Title: NUDT11, Diphosphoinositol polyphosphate phosphohydrolase 3-beta, Mus musculus

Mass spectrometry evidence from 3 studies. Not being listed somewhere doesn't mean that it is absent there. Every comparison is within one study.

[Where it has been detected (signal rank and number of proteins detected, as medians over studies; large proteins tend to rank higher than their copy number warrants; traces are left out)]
cortex: no. 1300 of 2500 (1 study)
thalamus: no. 2900 of 8800 (1 study)

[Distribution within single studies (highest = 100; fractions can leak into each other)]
striatum 100, tectum 93, septum 83, hippocampus 79, down to cerebellum 44